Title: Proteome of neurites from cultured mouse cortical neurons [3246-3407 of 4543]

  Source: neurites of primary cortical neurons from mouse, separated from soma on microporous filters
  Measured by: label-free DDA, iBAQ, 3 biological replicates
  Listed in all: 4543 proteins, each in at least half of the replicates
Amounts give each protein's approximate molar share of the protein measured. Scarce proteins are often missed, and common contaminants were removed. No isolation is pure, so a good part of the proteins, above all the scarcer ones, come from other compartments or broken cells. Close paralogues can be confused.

3246. Lmbrd2, G-protein coupled receptor-associated protein LMBRD2 [Q8C561] [9.4 ppm, usual location: cell membrane]
3247. Acsf3, Malonate--CoA ligase ACSF3, mitochondrial [Q3URE1] [9.4 ppm, usual location: mitochondrion]
3248. Sdc4, Syndecan-4 [O35988] [9.3 ppm, usual location: membrane and secreted]
3249. Ctcf, Transcriptional repressor CTCF [Q61164] [9.3 ppm, usual location: nucleus and nucleoplasm]
3250. Csnk1d, Casein kinase I isoform delta [Q9DC28] [9.3 ppm, usual location: cytoplasm and nucleus]
3251. Sema3c, Semaphorin-3C [Q62181] [9.3 ppm, usual location: secreted]
3252. Cntn6, Contactin-6 [Q9JMB8] [9.3 ppm, usual location: cell membrane]
3253. Rida, 2-iminobutanoate/2-iminopropanoate deaminase [P52760] [9.3 ppm, usual location: cytoplasm and nucleus]
3254. Ubtf, Nucleolar transcription factor 1 [P25976] [9.3 ppm, usual location: nucleus and nucleolus]
3255. Mrps26, Small ribosomal subunit protein mS26 [Q80ZS3] [9.3 ppm, usual location: mitochondrion]
3256. Jakmip2, Janus kinase and microtubule interacting protein 2 [D3YXK0] [9.2 ppm]
3257. Rbsn, Rabenosyn-5 [Q80Y56] [9.2 ppm, usual location: cell membrane and early endosome membrane]
3258. Fibp, Acidic fibroblast growth factor intracellular-binding protein [Q9JI19] [9.2 ppm, usual location: nucleus and endomembrane system]
3259. Pde4d, 3',5'-cyclic-AMP phosphodiesterase 4D [Q01063] [9.2 ppm, usual location: cytoplasm and membrane]
3260. Eif3g, Eukaryotic translation initiation factor 3 subunit G [Q9Z1D1] [9.2 ppm, usual location: cytoplasm and nucleus]
3261. Lrrc4c, Leucine-rich repeat-containing protein 4C [Q8C031] [9.2 ppm, usual location: postsynaptic cell membrane]
3262. Wdr20, WD repeat-containing protein 20 [Q3UWE6] [9.2 ppm]
3263. Cracdl, Capping protein inhibiting regulator of actin like [E9Q3M9] [9.2 ppm]
3264. Dync2li1, Cytoplasmic dynein 2 light intermediate chain 1 [Q8K0T2] [9.2 ppm, usual location: cytoplasm and cell projection]
3265. Lrrfip2, Leucine-rich repeat flightless-interacting protein 2 [Q91WK0] [9.2 ppm]
3266. Cpne8, Copine-8 [Q9DC53] [9.1 ppm]
3267. Mpped2, Metallophosphoesterase MPPED2 [Q9CZJ0] [9.1 ppm]
3268. Fdft1, Squalene synthase [P53798] [9.1 ppm, usual location: endoplasmic reticulum]
3269. G3bp1, Ras GTPase-activating protein-binding protein 1 [P97855] [9 ppm, usual location: cytoplasm and cytosol]
3270. Ppif, Peptidyl-prolyl cis-trans isomerase F, mitochondrial [Q99KR7] [9 ppm, usual location: mitochondrion]
3271. Myo1c, Unconventional myosin-Ic [Q9WTI7] [9 ppm, usual location: cytoplasm and nucleus]
3272. M6pr, Cation-dependent mannose-6-phosphate receptor [P24668] [9 ppm, usual location: lysosome]
3273. Cyth1, Cytohesin-1 [Q9QX11] [9 ppm, usual location: cell membrane and cytoplasm]
3274. St8sia3, Alpha-N-acetylneuraminate alpha-2,8-sialyltransferase ST8SIA3 [Q64689] [9 ppm, usual location: Golgi]
3275. Phldb1, Pleckstrin homology-like domain family B member 1 [Q6PDH0] [9 ppm]
3276. Khdrbs1, KH domain-containing, RNA-binding, signal transduction-associated protein 1 [Q60749] [8.9 ppm, usual location: nucleus and cytoplasm]
3277. Vps37a, Vacuolar protein sorting-associated protein 37A [Q8CHS8] [8.9 ppm, usual location: late endosome membrane and nucleus]
3278. Cers6, Ceramide synthase 6 [Q8C172] [8.9 ppm, usual location: endoplasmic reticulum]
3279. Itch, E3 ubiquitin-protein ligase Itchy [Q8C863] [8.9 ppm, usual location: cell membrane and cytoplasm]
3280. Unc5d, Netrin receptor UNC5D [Q8K1S2] [8.9 ppm, usual location: cell membrane]
3281. Rap1gds1, Rap1 GTPase-GDP dissociation stimulator 1 [E9Q912] [8.9 ppm, usual location: cytoplasm and cytosol]
3282. Q9D9H8, Mitochondrial protein C2orf69 homolog [8.9 ppm, usual location: mitochondrion]
3283. Fmn2, Formin-2 [Q9JL04] [8.9 ppm, usual location: cytoplasm and cytoskeleton]
3284. C2cd5, C2 domain-containing protein 5 [Q7TPS5] [8.8 ppm, usual location: cytoplasmic vesicle membrane and cytoplasm]
3285. Septin5, Septin [A0A338P769] [8.8 ppm]
3286. Fbxw5, F-box/WD repeat-containing protein 5 [Q9QXW2] [8.8 ppm, usual location: cytoplasm]
3287. Ppp1r12b, Protein phosphatase 1 regulatory subunit 12B [Q8BG95] [8.8 ppm, usual location: cytoplasm and cytoskeleton]
3288. Mrpl44, Large ribosomal subunit protein mL44 [Q9CY73] [8.8 ppm, usual location: mitochondrion]
3289. Slc29a2, Equilibrative nucleoside transporter 2 [Q61672] [8.8 ppm, usual location: apical cell membrane and basolateral cell membrane]
3290. Lrrc49, Leucine-rich repeat-containing protein 49 [Q91YK0] [8.8 ppm, usual location: cytoplasm and cytoskeleton]
3291. Epb41, Protein 4.1 [P48193] [8.7 ppm, usual location: nucleus and cytoplasm]
3292. Gfap, Glial fibrillary acidic protein [P03995] [8.7 ppm, usual location: cytoplasm]
3293. Fam117b, Protein FAM117B [Q3U3E2] [8.7 ppm]
3294. Pdcl3, Phosducin-like protein 3 [Q8BVF2] [8.7 ppm, usual location: cytoplasm and perinuclear region]
3295. Fer, Tyrosine-protein kinase Fer [P70451] [8.7 ppm, usual location: cytoplasm and cytoskeleton]
3296. Vstm2l, V-set and transmembrane domain-containing protein 2-like protein [Q6PDS0] [8.7 ppm]
3297. Gnpda2, Glucosamine-6-phosphate deaminase 2 [Q9CRC9] [8.7 ppm, usual location: cytoplasm]
3298. Vezt, Vezatin [Q3ZK22] [8.7 ppm, usual location: cell membrane and cell projection]
3299. Ncl, Nucleolin [P09405] [8.7 ppm, usual location: nucleus and nucleolus]
3300. Parp14, Protein mono-ADP-ribosyltransferase PARP14 [Q2EMV9] [8.7 ppm, usual location: nucleus and cytoplasm]
3301. Tax1bp3, Tax1-binding protein 3 [Q9DBG9] [8.7 ppm, usual location: cytoplasm and nucleus]
3302. Rgs19, Regulator of G-protein signaling 19 [Q9CX84] [8.7 ppm, usual location: membrane]
3303. Ahsa2, Activator of 90 kDa heat shock protein ATPase homolog 2 [Q8N9S3] [8.7 ppm]
3304. Mesd, LRP chaperone MESD [Q9ERE7] [8.7 ppm, usual location: endoplasmic reticulum]
3305. Habp4, Intracellular hyaluronan-binding protein 4 [Q9JKS5] [8.6 ppm, usual location: nucleus and cytoplasm]
3306. Slc33a1, Acetyl-coenzyme A transporter 1 [Q99J27] [8.6 ppm, usual location: endoplasmic reticulum]
3307. Chrm3, Muscarinic acetylcholine receptor M3 [Q9ERZ3] [8.6 ppm, usual location: cell membrane and postsynaptic cell membrane]
3308. Apba2, Amyloid-beta A4 precursor protein-binding family A member 2 [P98084] [8.6 ppm]
3309. Bace1, Beta-secretase 1 [P56818] [8.6 ppm, usual location: cell membrane and Golgi]
3310. Cpox, Oxygen-dependent coproporphyrinogen-III oxidase, mitochondrial [P36552] [8.6 ppm, usual location: mitochondrion]
3311. Pcsk1, Neuroendocrine convertase 1 [P63239] [8.6 ppm, usual location: cytoplasmic vesicle and secretory vesicle]
3312. Washc5, WASH complex subunit 5 [Q8C2E7] [8.5 ppm, usual location: cytoplasm and cytosol]
3313. Anapc2, Anaphase-promoting complex subunit 2 [Q8BZQ7] [8.5 ppm]
3314. Far1, Fatty acyl-CoA reductase 1 [Q922J9] [8.5 ppm, usual location: peroxisome]
3315. Uevld, Ubiquitin-conjugating enzyme E2 variant 3 [Q3U1V6] [8.5 ppm]
3316. Grn, Progranulin [P28798] [8.5 ppm, usual location: secreted and lysosome]
3317. Shisa7, Protein shisa-7 [Q8C3Q5] [8.5 ppm, usual location: postsynaptic density membrane]
3318. Hmg20a, High mobility group protein 20A [Q9DC33] [8.5 ppm, usual location: nucleus]
3319. Ugdh, UDP-glucose 6-dehydrogenase [O70475] [8.5 ppm]
3320. Ccm2, Cerebral cavernous malformations protein 2 homolog [Q8K2Y9] [8.5 ppm, usual location: cytoplasm]
3321. Fbxo45, F-box/SPRY domain-containing protein 1 [Q8K3B1] [8.5 ppm, usual location: secreted and postsynaptic cell membrane]
3322. Rbbp7, Histone-binding protein RBBP7 [Q60973] [8.4 ppm, usual location: nucleus]
3323. Dhx57, Putative ATP-dependent RNA helicase DHX57 [Q6P5D3] [8.4 ppm]
3324. Tnr, Tenascin-R [Q8BYI9] [8.4 ppm, usual location: secreted and extracellular space]
3325. Bltp3b, Bridge-like lipid transfer protein family member 3B [A2RSJ4] [8.4 ppm, usual location: cytoplasm and cytosol]
3326. Cdkl5, Cyclin-dependent kinase-like 5 [Q3UTQ8] [8.4 ppm, usual location: nucleus and cytoplasm]
3327. Dph5, Diphthine methyl ester synthase [Q9CWQ0] [8.4 ppm]
3328. Thg1l, Probable tRNA(His) guanylyltransferase [Q9CY52] [8.4 ppm, usual location: cytoplasm and mitochondrion]
3329. Ptp4a1, Protein tyrosine phosphatase type IVA 1 [Q63739] [8.4 ppm, usual location: cell membrane and early endosome]
3330. Pabpc4, Polyadenylate-binding protein [A3KFU5] [8.4 ppm]
3331. Dhrs7b, Dehydrogenase/reductase SDR family member 7B [Q99J47] [8.3 ppm, usual location: endoplasmic reticulum]
3332. Macroh2a2, Core histone macro-H2A.2 [Q8CCK0] [8.3 ppm, usual location: nucleus and chromosome]
3333. Sae1, SUMO-activating enzyme subunit 1 [Q9R1T2] [8.3 ppm, usual location: nucleus]
3334. Mrpl45, Large ribosomal subunit protein mL45 [Q9D0Q7] [8.3 ppm, usual location: mitochondrion]
3335. Kcnq2, Potassium voltage-gated channel subfamily KQT member 2 [B7ZBW2] [8.3 ppm]
3336. Ubxn2b, UBX domain-containing protein 2B [Q0KL01] [8.3 ppm, usual location: nucleus and cytoplasm]
3337. Pik3cb, Phosphatidylinositol 4,5-bisphosphate 3-kinase catalytic subunit beta isoform [Q8BTI9] [8.2 ppm, usual location: cytoplasm and nucleus]
3338. Uprt, Uracil phosphoribosyltransferase homolog [B1AVZ0] [8.2 ppm, usual location: cytoplasm and nucleus]
3339. Alg11, GDP-Man:Man(3)GlcNAc(2)-PP-Dol alpha-1,2-mannosyltransferase [Q3TZM9] [8.2 ppm, usual location: endoplasmic reticulum]
3340. Gpcpd1, Glycerophosphocholine phosphodiesterase GPCPD1 [Q8C0L9] [8.2 ppm, usual location: cytoplasm and cytosol]
3341. Slc27a3, Long-chain fatty acid transport protein 3 [O88561] [8.2 ppm, usual location: mitochondrion]
3342. Puf60, Poly(U)-binding-splicing factor PUF60 [Q3UEB3] [8.2 ppm, usual location: nucleus]
3343. Sbds, Ribosome maturation protein SBDS [P70122] [8.2 ppm, usual location: cytoplasm and nucleus]
3344. Lrch1, Leucine-rich repeat and calponin homology domain-containing protein 1 [P62046] [8.2 ppm, usual location: cytoplasm]
3345. Slco3a1, Solute carrier organic anion transporter family member 3A1 [Q8R3L5] [8.1 ppm, usual location: basolateral cell membrane and apical cell membrane]
3346. Mlec, Malectin [Q6ZQI3] [8.1 ppm, usual location: endoplasmic reticulum]
3347. Dgkz, Diacylglycerol kinase zeta [Q80UP3] [8.1 ppm, usual location: nucleus and cytoplasm]
3348. Unc119b, Protein unc-119 homolog B [Q8C4B4] [8.1 ppm, usual location: cell projection and cilium]
3349. Mrpl13, Large ribosomal subunit protein uL13m [Q9D1P0] [8.1 ppm, usual location: mitochondrion]
3350. Fbxo42, F-box only protein 42 [Q6PDJ6] [8.1 ppm]
3351. Prelid3a, PRELI domain containing protein 3A [Q8VE85] [8.1 ppm, usual location: mitochondrion]
3352. Acap3, Arf-GAP with coiled-coil, ANK repeat and PH domain-containing protein [Q6NXL5] [8.1 ppm]
3353. Il1rapl1, Interleukin-1 receptor accessory protein-like 1 [P59823] [8.1 ppm, usual location: cell membrane and cytoplasm]
3354. Tbc1d22b, TBC1 domain family, member 22B [Q80VE5] [8.1 ppm]
3355. Pank4, 4'-phosphopantetheine phosphatase [Q80YV4] [8.1 ppm, usual location: cytoplasm]
3356. Vwa5a, von Willebrand factor A domain-containing protein 5A [Q99KC8] [8.1 ppm]
3357. Syt12, Synaptotagmin-12 [Q920N7] [8 ppm, usual location: cytoplasmic vesicle and secretory vesicle]
3358. Chchd6, MICOS complex subunit Mic25 [Q91VN4] [8 ppm, usual location: mitochondrion]
3359. Abcb9, ABC-type oligopeptide transporter ABCB9 [Q9JJ59] [8 ppm, usual location: lysosome]
3360. Tacc1, Transforming acidic coiled-coil-containing protein 1 [Q6Y685] [8 ppm, usual location: cytoplasm and nucleus]
3361. Zmym3, Zinc finger MYM-type protein 3 [Q9JLM4] [8 ppm, usual location: nucleus]
3362. Tmcc1, Transmembrane and coiled-coil domains protein 1 [Q69ZZ6] [8 ppm, usual location: endoplasmic reticulum]
3363. Zdhhc2, Palmitoyltransferase ZDHHC2 [P59267] [8 ppm, usual location: postsynaptic density and postsynaptic recycling endosome membrane]
3364. Abcb8, Mitochondrial potassium channel ATP-binding subunit [Q9CXJ4] [8 ppm, usual location: mitochondrion]
3365. Ufsp1, Ufm1-specific protease 1 [Q9CZP0] [8 ppm, usual location: cytoplasm and cytosol]
3366. Elavl3, ELAV-like protein 3 [Q60900] [7.9 ppm]
3367. Prps2, Ribose-phosphate pyrophosphokinase 2 [Q9CS42] [7.9 ppm]
3368. Gtdc1, tRNA-queuosine alpha-mannosyltransferase [Q8BW56] [7.9 ppm, usual location: cytoplasm and nucleus]
3369. Bckdk, Branched-chain alpha-ketoacid dehydrogenase kinase [O55028] [7.9 ppm, usual location: mitochondrion]
3370. Wdr45, WD repeat domain phosphoinositide-interacting protein 4 [Q91VM3] [7.9 ppm, usual location: preautophagosomal structure and cytoplasm]
3371. Ncstn, Nicastrin [P57716] [7.9 ppm, usual location: membrane and cytoplasmic vesicle membrane]
3372. Dcx, Neuronal migration protein doublecortin [O88809] [7.9 ppm, usual location: cytoplasm and cell projection]
3373. Tafa2, Chemokine-like protein TAFA-2 [Q7TPG7] [7.9 ppm, usual location: cytoplasm and nucleus]
3374. Ehd4, EH domain-containing protein 4 [Q9EQP2] [7.9 ppm, usual location: early endosome membrane and recycling endosome membrane]
3375. Agrn, Agrin [M0QWP1] [7.9 ppm]
3376. Mrpl27, Large ribosomal subunit protein bL27m [Q99N92] [7.9 ppm, usual location: mitochondrion]
3377. Ptcd3, Small ribosomal subunit protein mS39 [Q14C51] [7.8 ppm, usual location: mitochondrion]
3378. Rims2, Regulating synaptic membrane exocytosis protein 2 [Q9EQZ7] [7.8 ppm, usual location: synapse and synaptosome]
3379. Cntn4, Contactin-4 [Q69Z26] [7.8 ppm, usual location: cell membrane and secreted]
3380. Dpcd, Protein DPCD [Q8BPA8] [7.8 ppm]
3381. Plat, Tissue-type plasminogen activator [P11214] [7.8 ppm, usual location: secreted and extracellular space]
3382. Rabepk, Rab9 effector protein with kelch motifs [Q8VCH5] [7.8 ppm, usual location: cytoplasm and endosome membrane]
3383. Zmpste24, CAAX prenyl protease 1 homolog [Q80W54] [7.8 ppm, usual location: endoplasmic reticulum and nucleus]
3384. Nfib, Nuclear factor 1 B-type [P97863] [7.8 ppm, usual location: nucleus]
3385. Dhrs13, Dehydrogenase/reductase SDR family member 13 [Q5SS80] [7.7 ppm, usual location: secreted]
3386. Urm1, Ubiquitin-related modifier 1 [Q9D2P4] [7.7 ppm, usual location: cytoplasm]
3387. Psme4, Proteasome activator complex subunit 4 [Q5SSW2] [7.7 ppm, usual location: cytoplasm and cytosol]
3388. Rbp1, Retinol-binding protein 1 [Q00915] [7.7 ppm, usual location: cytoplasm and lipid droplet]
3389. Cds1, Phosphatidate cytidylyltransferase 1 [P98191] [7.7 ppm, usual location: endoplasmic reticulum]
3390. Mrps17, Small ribosomal subunit protein uS17m [Q9CQE3] [7.7 ppm, usual location: mitochondrion]
3391. Ctu1, Cytoplasmic tRNA 2-thiolation protein 1 [Q99J10] [7.7 ppm, usual location: cytoplasm]
3392. Spata13, Spermatogenesis-associated protein 13 [Q5DU57] [7.7 ppm, usual location: cytoplasm and cell projection]
3393. Arhgap33, Rho GTPase-activating protein 33 [Q80YF9] [7.7 ppm, usual location: cell membrane]
3394. Nucb1, Nucleobindin-1 [Q02819] [7.7 ppm, usual location: Golgi and cytoplasm]
3395. Serinc3, Serine incorporator 3 [Q9QZI9] [7.7 ppm, usual location: cell membrane and Golgi]
3396. Sanbr, SANT and BTB domain regulator of class switch recombination [Q68FF0] [7.7 ppm]
3397. Sqle, Squalene monooxygenase [P52019] [7.7 ppm, usual location: microsome membrane and endoplasmic reticulum]
3398. Mettl26, Methyltransferase-like 26 [Q9DCS2] [7.7 ppm]
3399. Rb1cc1, RB1-inducible coiled-coil protein 1 [Q9ESK9] [7.6 ppm, usual location: nucleus and cytoplasm]
3400. Mgrn1, E3 ubiquitin-protein ligase MGRN1 [Q9D074] [7.6 ppm, usual location: early endosome and cytoplasm]
3401. Ntrk3, NT-3 growth factor receptor [Q6VNS1] [7.6 ppm, usual location: membrane]
3402. Rab30, Ras-related protein Rab-30 [Q923S9] [7.6 ppm, usual location: membrane and Golgi]
3403. Rnf126, E3 ubiquitin-protein ligase RNF126 [Q91YL2] [7.6 ppm, usual location: cytoplasm and nucleus]
3404. Zfyve19, Abscission/NoCut checkpoint regulator [Q9DAZ9] [7.6 ppm, usual location: cytoplasm and cytoskeleton]
3405. Pigk, GPI-anchor transamidase [Q9CXY9] [7.6 ppm, usual location: endoplasmic reticulum]
3406. Atrn, Attractin [Q9WU60] [7.6 ppm, usual location: cell membrane]
3407. Sike1, Suppressor of IKBKE 1 [Q9CPR7] [7.6 ppm, usual location: cytoplasm]